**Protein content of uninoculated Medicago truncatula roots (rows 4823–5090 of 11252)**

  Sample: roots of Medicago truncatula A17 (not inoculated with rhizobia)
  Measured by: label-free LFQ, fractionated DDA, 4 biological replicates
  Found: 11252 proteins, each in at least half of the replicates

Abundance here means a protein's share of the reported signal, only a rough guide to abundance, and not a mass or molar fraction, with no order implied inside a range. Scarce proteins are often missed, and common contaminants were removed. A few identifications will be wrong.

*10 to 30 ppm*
id,name
11405426,60S ribosomal protein L6
11405934,DEAD-box ATP-dependent RNA helicase
11406881,Receptor-like serine/threonine-protein kinase
11407177,ADP-ribosylation factor GTPase-activating AGD12-like protein
11407507,Transmembrane protein
11407939,"F0F1-type ATP synthase, delta subunit"
11409724,NB-ARC domain disease resistance protein
11409870,Putative transcription factor WD40-like family
11410311,Carbon-sulfur lyase
11410369,Cyclic phosphodiesterase-like protein
11411288,"Biotin holocarboxylase synthetase, putative"
11411590,"Putative acetyltransferase A, auxiliary subunit"
11411613,60S ribosomal protein L5-2
11414358,Putative transcription regulator IWS1 family
11415001,26S proteasome non-ATPase regulatory subunit 10
11415345,Cytosolic Fe-S cluster assembly factor NARFL-like protein
11415368,Putative transcription factor WD40-like family
11416430,"Fructose-1,6-bisphosphatase"
11416476,Putative major sperm protein (MSP)
11417927,Gamma-glutamylcyclotransferase
11418221,FMP32-like protein
11418314,Putative exosome complex RNA-binding protein 1/RRP40/RRP4
11418420,Alpha/beta fold hydrolase
11419409,Calcineurin-like metallo-phosphoesterase superfamily protein
11419488,ADP-ribosylation factor GTPase-activating protein AGD10
11419592,Casein kinase I-like protein
11419717,39S ribosomal protein L47
11420236,Putative xyloglucan 6-xylosyltransferase
11420271,Putative LSM domain-containing protein
11420325,Polypyrimidine tract-binding-like protein
11420469,Biotin carboxyl carrier protein of acetyl-CoA carboxylase
11421454,ATP-dependent zinc metalloprotease FTSH protein
11421686,LRR receptor-like kinase family protein
11421813,"Putative ATPase, AAA-type, core, AAA-type ATPase domain-containing protein"
11421900,DUF946 family protein
11422163,Exosome complex exonuclease RRP40
11422181,Major intrinsic protein (MIP) family transporter
11422697,Asparagine synthetase [glutamine-hydrolyzing]
11423262,Pre-mRNA-splicing factor ATP-dependent RNA helicase
11424195,Thiamine-phosphate pyrophosphorylase
11424413,"LRR and NB-ARC domain disease resistance protein, putative"
11424461,Pectinesterase
11424590,Rpp20 subunit of nuclear RNase MRP and P protein
11425024,Octicosapeptide/Phox/Bem1p
11425126,Lung seven transmembrane receptor
11426648,GCN5-like protein 1 (GCN5L1) protein
11426766,Cellulose synthase
11427799,PLAT-plant-stress protein
11428259,Eukaryotic translation initiation factor SUI1
11428801,Cytochrome b5-like heme/steroid-binding domain protein
11428804,Pathogenesis-related thaumatin family protein
11428991,Iron donor protein CyaY
11429277,N-acyl-L-amino-acid amidohydrolase
11429396,Uncharacterized protein
11430021,Calcium-binding EF-hand protein
11430185,Glutaredoxin C4
11430294,Putative nucleotide-binding alpha-beta plait domain-containing protein
11431307,PWWP
11431564,Polygalacturonase/glycoside hydrolase family protein
11431941,Glycosyltransferase
11431976,Small nuclear ribonucleoprotein-associated protein
11432260,DnaJ heat shock amino-terminal domain protein
11432371,S-adenosylmethionine synthase
11432519,LURP-one-like protein
11433233,Putative UDP-glucuronate 4-epimerase
11435147,L-fucokinase/GDP-L-fucose pyrophosphorylase
11435263,HEAT repeat 7A-like protein
11435283,Putative universal stress protein A
11435767,Evolutionarily carboxy-terminal region protein
11437079,Glycoprotein family protein
11437593,Peptidyl-tRNA hydrolase II (PTH2) family protein
11437781,DNA-directed RNA polymerase
11438247,FAD/NAD(P)-binding oxidoreductase family protein
11438798,BSD domain protein
11438999,3-hydroxy-3-methylglutaryl coenzyme A synthase
11439103,Heterogeneous nuclear ribonucleoprotein
11439545,Spermidine hydroxycinnamoyl transferase
11439858,Putative metallo-dependent phosphatase
11440295,Adenylate cyclase
11440447,Dirigent protein
11441033,Patellin-3 protein
11441286,"Ribosomal protein L2, carboxy-terminal domain protein"
11441455,12-oxophytodienoate reductase-like protein
11441531,3-hydroxy-3-methylglutaryl coenzyme A reductase
11442101,LRR receptor-like kinase
11442267,Purple acid phosphatase
11442995,Kunitz type trypsin inhibitor / Alpha-fucosidase
11443285,Kunitz type trypsin inhibitor / Alpha-fucosidase
11443426,Secondary thiamine-phosphate synthase enzyme
11443511,Spermidine hydroxycinnamoyl transferase
11444051,Putative P-loop containing nucleoside triphosphate hydrolase
11444357,Metaxin-like protein
11445321,Nucleotide-diphospho-sugar transferase family protein
11445843,"Transmembrane protein, putative"
11445977,CXE carboxylesterase
11446100,ACT domain protein
11446185,U6 snRNA-associated Sm-like protein LSm3
11446762,Ribulose bisphosphate carboxylase small chain
11446988,"Acyl-CoA thioesterase, putative"
25479533,Putative hexosyltransferase
25479998,CDGSH iron-sulfur domain protein
25481878,Putative replication factor A protein
25483419,1-acyl-sn-glycerol-3-phosphate acyltransferase-like protein
25483453,Thioredoxin reductase
25483565,Dirigent protein
25483710,Late embryogenesis abundant protein
25483741,BEL1-related homeotic protein
25483805,Condensation domain protein
25484248,Methyltransferase
25484339,Signal recognition particle 9 kDa protein
25484546,Endosomal targeting BRO1-like domain protein
25484695,Putative RNA-polymerase II-associated protein
25484730,Putative cadmium-transporting ATPase
25484991,Putative CCA tRNA nucleotidyltransferase
25485156,LRR/extensin 2
25485305,Pyruvate kinase
25485384,Elongator complex protein 3
25485543,MFS transporter
25486022,GDSL-like lipase/acylhydrolase
25486201,Endoplasmic reticulum transmembrane protein
25486228,Strubbelig-receptor family protein
25487306,MAP kinase
25487999,Cytochrome P450 family Ent-kaurenoic acid oxidase
25488393,Peptidyl-prolyl cis-trans isomerase
25488724,Serine/Threonine kinase family protein
25489009,Uncharacterized protein
25489557,30S ribosomal protein S9P
25489640,"Putative von Willebrand factor, type A, BRISC and BRCA1-A complex member 1"
25489816,Putative transcription regulator IWS1 family
25490387,DnaJ heat shock amino-terminal domain protein
25491097,"Glutathione S-transferase, amino-terminal domain protein"
25491359,DUF2921 family protein
25491409,"Putative cyanobacterial aminoacyl-tRNA synthetase, CAAD domain, protein CURVATURE THYLAKOID 1"
25491448,Putative symplekin/Pta1
25493186,Mediator of RNA polymerase II transcription subunit 16
25493187,Receptor-like kinase
25493396,LRR receptor-like kinase family protein
25493581,Calcineurin B-like molecule protein
25493663,Putative transcription factor C2H2 family
25494640,Putative ribonuclease T(2)
25495469,Armadillo/beta-catenin-like repeat protein
25495726,Chromatin remodeling complex subunit
25495903,"Fructose-2,6-bisphosphatase"
25496344,"Heavy metal-associated domain protein, putative"
25497604,NADH-ubiquinone reductase complex 1 MLRQ subunit
25497722,Putative transcription factor Hap3/NF-YB family
25498256,"GPI transamidase component PIG-S, related protein"
25498985,Adenylyl-sulfate kinase
25499680,Mediator of RNA polymerase II transcription subunit 14
25499931,Metacaspase-like protein
25500042,Small ribosomal subunit protein mS23
25500178,DNA-repair protein Xrcc1 N-terminal domain-containing protein
25500734,Indole-3-acetic acid-amido synthetase
25500751,Serine acetyltransferase
25500804,1-aminocyclopropane-1-carboxylate oxidase-like protein
25501823,Actin-related protein ARP4
25501848,Plant-specific eukaryotic initiation factor 4B
25502535,Hexosyltransferase
25502754,LRR receptor-like kinase
A0A072TH66,"DNA topoisomerase I, bacterial protein"
A0A072TWF7,Endoglucanase
A0A072U098,Putative tripeptidyl-peptidase II
A0A072U2M9,Zinc finger CCCH domain protein
A0A072U2X1,"Cactus-binding carboxy-terminal, cactin protein"
A0A072U583,D-lactate dehydrogenase (Cytochrome)
A0A072U611,"Putative amino acid transporter, transmembrane domain-containing protein"
A0A072UBB3,Carbohydrate-binding protein of the ER protein
A0A072UDV9,Auxin efflux carrier family protein
A0A072ULV1,Dihydroflavonol 4-reductase-like protein
A0A072UM37,SWI/SNF complex subunit SWI3D
A0A072UN81,Superkiller-like protein
A0A072UWK5,"Heterogeneous nuclear ribonucleoprotein 27C, putative"
A0A072UY57,DEAD-box ATP-dependent RNA helicase
A0A072V1T0,DUF668 family protein
A0A072V2B2,Putative presenilin/signal peptide peptidase
A0A072VAC9,LRR receptor-like kinase
A0A072VC19,Beta-galactosidase
A0A072VD32,Exosome complex exonuclease RRP46
A0A072VDW2,Core-2/I-branching enzyme
A0A072VF91,Glycolipid transfer protein (GLTP) family protein
A0A072VKY7,Putative transcription factor C2H2 family
A0A072VPD0,Arsenical pump-driving ATPase-like protein
A0A072VRJ1,"Pre-mRNA-splicing factor syf2, putative"
A0A072VSS4,Elongator complex protein 1
A0A072VVP3,Four ACT domain ACT domain protein which protein
A0A072VX24,Non-lysosomal glucosylceramidase
A2Q4Q1,"CIP7, related"
B7FH41,Putative ribosomal protein S8
CYP711A12,Cytochrome P450 family protein
G7I6Z0,Kinesin-associated protein
G7IAM8,RNA polymerase III subunit C3
G7IHS1,Histidine methyltransferase-like protein
G7II88,Phox (PX) domain protein
G7IPG3,Cysteine-rich RLK (Receptor-like kinase) protein
G7IRF4,Serine/threonine-protein phosphatase
G7IU50,V-type proton ATPase subunit a
G7IYN4,Disease resistance protein (CC-NBS-LRR class) family protein
G7IYY1,Receptor-like serine/threonine-protein kinase
G7IZJ6,Carboxypeptidase
G7J6Q2,FAM91A1-like protein
G7JAC7,Nucleotide/sugar transporter family protein
G7JAM5,"Putative amino acid transporter, transmembrane domain-containing protein"
G7JAV9,Putative transcription regulator IWS1 family
G7JNK9,Putative sas10 domain-containing protein
G7JNP6,HAD-family hydrolase IIA
G7JQF7,Acyl-CoA dehydrogenase
G7JRN6,Cinnamoyl-CoA reductase-like protein
G7JSN5,Nudix hydrolase-like protein
G7JY00,Putative ureide permease
G7K0T0,Trafficking protein particle complex subunit
G7K1E8,"RNA recognition motif protein, putative"
G7K481,Chaperone DnaJ domain protein
G7K5B0,Cystathionine beta-synthase (CBS) family protein
G7K6H0,Putative transcription factor C2H2 family
G7K6L9,Receptor-like kinase plant
G7K7Q8,Non-specific serine/threonine protein kinase
G7KKB8,OPT family oligopeptide transporter
G7KKY6,"Pro-resilin, putative"
G7KSB1,DnaJ heat shock amino-terminal domain protein
G7KW49,Esterase/lipase/thioesterase family protein
G7KYJ7,Ribosome biogenesis protein WDR12 homolog
G7KYN0,Alpha/beta hydrolase family protein
G7KYN6,Putative hydrolase
G7L401,Exosome complex exonuclease RRP41
G7L804,Elongation factor Tu (EF-Tu) GTP-binding family protein
G7L9X3,GDP-fucose protein O-fucosyltransferase
G7LHE4,LRR receptor-like kinase
G7LHK1,Sulfotransferase
G7LJ51,Cytochrome P450 family 72 protein
Glb1-2,Anaerobic nitrite reductase Glb1-2
GLB3-2,Group 2 truncated hemoglobin 3-2
I3SYW8,NAD(P)-binding rossmann-fold protein
MaT6,HXXXD-type acyl-transferase family protein
MTR_0002s0890,Phosphoenolpyruvate carboxylase
MTR_1g088190,Endoglucanase
MTR_1g094010,Phosphoenolpyruvate carboxylase
MTR_1g099390,"WD repeat protein, putative"
MTR_1g111160,Geranylgeranyl transferase type-2 subunit beta
MTR_1g114490,ATP-dependent RNA helicase DHX8
MTR_1g117000,"Phosphoglucan, water dikinase, putative"
MTR_2g007000,DEAD-box RNA helicase family protein
MTR_2g019090,RNA-binding KH domain protein
MTR_2g093960,C2H2-type zinc finger protein
MTR_2g096000,"DNA-binding protein, putative"
MTR_3g013450,Uncharacterized protein
MTR_3g084300,DNA repair protein RAD50
MTR_3g096900,Beta-galactosidase
MTR_3g101630,"Inner membrane import protein Tic22, putative"
MTR_3g110460,Putative tyrosine-protein kinase ephrin type A/B receptor
MTR_3g118350,"Axoneme-associated protein mst101, putative"
MTR_4g068710,Import receptor subunit TOM6-like protein
MTR_4g088475,17.6 kDa class I heat shock protein
MTR_4g112530,Extracellular calcium sensing receptor
MTR_4g118720,SNF2 family amino-terminal protein
MTR_4g129710,Cytochrome c oxidase subunit
MTR_4g134910,"Cysteine sulfinate desulfinase/cysteine desulfurase and-related enzyme, putative"
MTR_5g020120,MIP18 family plant protein
MTR_5g083740,PLAC8 family protein
MTR_7g016100,"Hyoscyamine 6-dioxygenase-like protein, putative"
MTR_7g055863,Transcriptional activator FHA1
MTR_7g082650,LisH domain and HEAT repeat KIAA1468-like protein
MTR_7g090500,Plant calmodulin-binding-like protein
MTR_7g116850,Glycoside hydrolase family 18 protein
MTR_8g101230,"Adhesion regulating molecule protein, putative"
Q2HV32,Cellular retinaldehyde binding/alpha-tocopherol transport
Q2HVG0,Mitochondrial pyruvate carrier
SERK1,"Putative transferase, protein kinase RLK-Pelle-LRR-II family"
SERK5,"Putative transferase, protein kinase RLK-Pelle-LRR-II family"